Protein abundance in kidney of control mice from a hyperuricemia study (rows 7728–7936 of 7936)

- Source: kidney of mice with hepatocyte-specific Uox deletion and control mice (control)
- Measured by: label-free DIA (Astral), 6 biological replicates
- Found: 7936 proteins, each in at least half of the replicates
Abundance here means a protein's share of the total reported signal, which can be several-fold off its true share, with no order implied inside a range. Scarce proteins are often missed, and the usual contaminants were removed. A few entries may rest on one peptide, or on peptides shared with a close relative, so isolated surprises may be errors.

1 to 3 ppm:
gene	protein
1110065P20Rik	RIKEN cDNA 1110065P20 gene
2700097O09Rik	RIKEN cDNA 2700097O09 gene
5031439G07Rik	RIKEN cDNA 5031439G07 gene
Ablim2	Actin-binding LIM protein 2
Ankrd27	Ankyrin repeat domain-containing protein 27
Ap3s2	AP-3 complex subunit sigma-2
Arhgap21	Rho GTPase-activating protein 21
Arhgef15	Rho guanine nucleotide exchange factor 15
Atg2a	Autophagy-related protein 2 homolog A
Bcl2l11	Bcl-2-like protein 11
Bicra	BRD4-interacting chromatin-remodeling complex-associated protein
Bms1	MKIAA0187 protein
Brd1	Bromodomain-containing protein 1
Btbd9	BTB/POZ domain-containing protein 9
Ccnyl1	Cyclin-Y-like protein 1
Cd55	Complement decay-accelerating factor, GPI-anchored
Cdk17	Cyclin-dependent kinase 17
Cep131	Centrosomal protein of 131 kDa
Cep135	Centrosomal protein of 135 kDa
Cep43	Centrosomal protein 43
Cgrrf1	Cell growth regulator with RING finger domain protein 1
Cldn5	Claudin-5
Coro2a	Coronin-2A
Cox18	Cytochrome c oxidase assembly protein COX18, mitochondrial
Cpb1	carboxypeptidase B1 (Tissue)
Cracr2b	EF-hand calcium-binding domain-containing protein 4A
Crybg1	Crystallin beta-gamma domain containing 1
Csnk1g2	Casein kinase I isoform gamma-2
Cyp4f16	Uncharacterized protein
Ddx31	ATP-dependent DNA helicase DDX31
Ddx51	ATP-dependent RNA helicase DDX51
Dgkh	Diacylglycerol kinase eta
Dhx34	Probable ATP-dependent RNA helicase DHX34
Dnttip2	Deoxynucleotidyltransferase terminal-interacting protein 2
Drosha	Ribonuclease 3
Ear2	Eosinophil cationic protein 2
Edem2	ER degradation-enhancing alpha-mannosidase-like protein 2
Eef1a2	Elongation factor 1-alpha 2
Eef1akmt4-Ece2	EEF1AKMT4-ECE2 readthrough transcript protein
Eef2k	Eukaryotic elongation factor 2 kinase
Ehmt2	Histone-lysine N-methyltransferase EHMT2
Erf	ETS domain-containing transcription factor ERF
F7	Coagulation factor VII
Fam104a	Family with sequence similarity 104, member A
Fbxl4	F-box/LRR-repeat protein 4
Fcgr4	Low affinity immunoglobulin gamma Fc region receptor III-A
Frat1	Proto-oncogene FRAT1
Fstl1	Follistatin-related protein 1
G0s2	G0/G1 switch protein 2
Garre1	DUF4745 domain-containing protein
Gjb2	Gap junction beta-2 protein
Gm45062	UMAP1-MVP12 associated (UMA) domain containing 1
Gpatch8	G patch domain-containing protein 8
Gpx6	Glutathione peroxidase 6
Gtpbp6	Putative GTP-binding protein 6
H2-Bl	MHC class I antigen splice variant Bl.1
Hamp2	Hepcidin-2
Hat1	Histone acetyltransferase type B catalytic subunit
Hira	Protein HIRA
Hsf1	Heat shock factor protein 1
Ifnar2	Interferon alpha/beta receptor 2
Ighmbp2	DNA-binding protein SMUBP-2
Ighv1-56	Immunoglobulin heavy variable 1-56
Ighv1-64	Immunoglobulin heavy variable 1-64
Ighv7-4	Immunoglobulin heavy variable 7-4
Ighv9-4	Immunoglobulin heavy variable 9-4
Igkv12-38	Immunoglobulin kappa chain variable 12-38
Igkv12-89	Immunoglobulin kappa chain variable 12-89
Irf8	Interferon regulatory factor 8
Kat6a	Histone acetyltransferase KAT6A
Kcp	Kielin/chordin-like protein
Krit1	Krev interaction trapped protein 1
Lamb3	Laminin subunit beta-3
Limd2	LIM domain-containing protein 2
Lpar1	Lysophosphatidic acid receptor 1
Lrp6	Low-density lipoprotein receptor-related protein 6
Ltbr	Tumor necrosis factor receptor superfamily member 3
Ly6d	Lymphocyte antigen 6D
Lzts2	Leucine zipper putative tumor suppressor 2
Map1a	Microtubule-associated protein 1A
Mast4	Microtubule-associated serine/threonine-protein kinase 4
Med20	Mediator of RNA polymerase II transcription subunit 20
Med25	Mediator of RNA polymerase II transcription subunit 25
Mgp	Matrix Gla protein
Mkrn1	E3 ubiquitin-protein ligase makorin-1
Mllt10	Protein AF-10
Myzap	Myocardial zonula adherens protein
Nlrp1b	NACHT, LRR and PYD domains-containing protein 1b allele 3
Npr2	Atrial natriuretic peptide receptor 2
Nsmaf	Protein FAN
Nsun5	28S rRNA (cytosine-C(5))-methyltransferase
Osmr	Oncostatin-M-specific receptor subunit beta
Plat	Tissue-type plasminogen activator
Plcl2	Inactive phospholipase C-like protein 2
Plekhm1	Pleckstrin homology domain-containing family M member 1
Pnisr	Arginine/serine-rich protein PNISR
Pnlip	Pancreatic triacylglycerol lipase
Pop7	Ribonuclease P protein subunit p20
Prkab2	5'-AMP-activated protein kinase subunit beta-2
Prl	Prolactin
Prmt6	Protein arginine N-methyltransferase 6
Rab3b	Ras-related protein Rab-3B
Ralyl	RNA-binding Raly-like protein
Rasal2	RAS protein activator like 2
Rassf2	Ras association domain-containing protein 2
Rbm19	Probable RNA-binding protein 19
Rhag	Ammonium transporter Rh type A
Rhoq	Rho-related GTP-binding protein RhoQ
Robo4	Roundabout homolog 4
Rpp38	Ribonuclease P protein subunit p38
Rtn4rl2	Reticulon-4 receptor-like 2
Ryr3	Ryanodine receptor 3
Saysd1	SAYSvFN domain-containing protein 1
Selenon	Selenoprotein N
Setd6	N-lysine methyltransferase SETD6
Sgce	Epsilon-sarcoglycan
Sh3bp5l	SH3 domain-binding protein 5-like
Slc2a3	Solute carrier family 2, facilitated glucose transporter member 3
Slc6a2	Sodium-dependent noradrenaline transporter
Slc9a8	Sodium/hydrogen exchanger 8
Smg9	Nonsense-mediated mRNA decay factor SMG9
Sp110	Sp110 nuclear body protein
Spast	Spastin
Srd5a3	Polyprenal reductase
Steap1	STEAP1 protein
Suds3	Sin3 histone deacetylase corepressor complex component SDS3
Sufu	Suppressor of fused homolog
Supt7l	STAGA complex 65 subunit gamma
Suz12	Polycomb protein Suz12
Thbs2	Thrombospondin-2
Timp2	Metalloproteinase inhibitor 2
Tjap1	Tight junction-associated protein 1
Tmem174	Transmembrane protein 174
Tnfrsf1a	Tumor necrosis factor receptor superfamily member 1A
Traf3	TNF receptor-associated factor 3
Traf3ip1	TRAF3-interacting protein 1
Trdmt1	tRNA (cytosine(38)-C(5))-methyltransferase
Tubgcp5	Gamma-tubulin complex component 5
Usp48	Ubiquitin carboxyl-terminal hydrolase 48
Vamp3	Vesicle-associated membrane protein 3
Wdsub1	WD repeat, SAM and U-box domain-containing protein 1
Zc3h7a	Zinc finger CCCH type containing 7 A
Zfand5	AN1-type zinc finger protein 5
Zfp2	Zinc finger protein ZFP2
Zmym4	Zinc finger MYM-type protein 4
Znf346	Zinc finger protein 346

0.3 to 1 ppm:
gene	protein
Abca7	ATP-binding cassette sub-family A member 7
Amotl1	Angiomotin-like protein 1
Anks1	Ankyrin repeat and SAM domain containing 1
Arhgap30	Rho GTPase-activating protein 30
C5ar1	C5a anaphylatoxin chemotactic receptor 1
Card10	Caspase recruitment domain-containing protein 10
Ccr3	Probable C-C chemokine receptor type 3
Cd101	Immunoglobulin superfamily member 2
Ces3a	Carboxylesterase 3A
Coil	Coilin
Cpeb3	Cytoplasmic polyadenylation element-binding protein 3
Dchs1	Protocadherin-16
Dkk3	Dickkopf-related protein 3
Dusp12	Dual specificity protein phosphatase 12
Dync2i2	Cytoplasmic dynein 2 intermediate chain 2
Fgf2	Fibroblast growth factor 2
Frem2	FRAS1-related extracellular matrix protein 2
Glmn	Glomulin
Gng7	Guanine nucleotide-binding protein G(I)/G(S)/G(O) subunit gamma-7
Icoslg	ICOS ligand
Ighv1-39	Immunoglobulin heavy variable 1-39
Igkv4-50	Immunoglobulin kappa variable 4-50
Ints15	Integrator complex subunit 15
Kctd5	BTB/POZ domain-containing protein KCTD5
Klhdc10	Kelch domain-containing protein 10
Lect2	Leukocyte cell-derived chemotaxin-2
Leprot	Leptin receptor gene-related protein
Lsamp	Limbic system-associated membrane protein
Marcksl1	MARCKS-related protein
Mecom	Histone-lysine N-methyltransferase MECOM
Mmp9	Matrix metalloproteinase-9
Mmtag2	Multiple myeloma tumor-associated protein 2 homolog
Naa80	N-alpha-acetyltransferase 80
Ncoa3	Nuclear receptor coactivator 3
Nde1	Nuclear distribution protein nudE homolog 1
Nrbf2	Nuclear receptor-binding factor 2
Nudt18	8-oxo-dGDP phosphatase NUDT18
Nup42	Nucleoporin NUP42
P01675	Ig kappa chain V-VI region XRPC 44
Pgcka1	PDCD10 and GCKIII kinases-associated protein 1
Pitpnm2	Membrane-associated phosphatidylinositol transfer protein 2
Pla2g12a	Group XIIA secretory phospholipase A2
Ppp1r13l	RelA-associated inhibitor
Prr14l	Proline rich 14-like
Rad54l2	Helicase ARIP4
Rbm45	RNA-binding protein 45
Rbmx2	RNA-binding motif protein, X-linked 2
Rcbtb1	RCC1 and BTB domain-containing protein 1
Rpain	RPA-interacting protein
Setd2	Histone-lysine N-methyltransferase SETD2
Shank1	SH3 and multiple ankyrin repeat domains protein 1
Speg	Striated muscle-specific serine/threonine-protein kinase
Tada3	Transcriptional adapter 3
Taf1	Transcription initiation factor TFIID subunit 1
Tdrd6	Tudor domain-containing protein 6
Tent4b	Terminal nucleotidyltransferase 4B
Tspan7	Tetraspanin-7
Uri1	Unconventional prefoldin RPB5 interactor
Ushbp1	Harmonin-binding protein USHBP1
Zbed3	Zinc finger BED domain-containing protein 3
Zbtb7b	Zinc finger and BTB domain-containing protein 7B
Zrsr2	U2 small nuclear ribonucleoprotein auxiliary factor 35 kDa subunit-related protein 2

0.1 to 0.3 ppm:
symbol	description
Ube2j2	Ubiquitin-conjugating enzyme E2 J2